Title: SCO1553 (uroporphyrinogen-III C-methyltransferase) in Streptomyces coelicolor

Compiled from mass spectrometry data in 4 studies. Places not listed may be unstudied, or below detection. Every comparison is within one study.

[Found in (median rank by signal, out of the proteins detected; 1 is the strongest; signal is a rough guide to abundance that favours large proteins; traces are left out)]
* cultured cells [#720 of 1800 (4 studies, 570 to 950)]

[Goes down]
* strain 2H1I vs wild type — Streptomyces coelicolor colonies grown on SFM agar — 1.6x (n=3)
* strain 9H1A vs wild type — Streptomyces coelicolor colonies grown on SFM agar — 1.9x (n=3)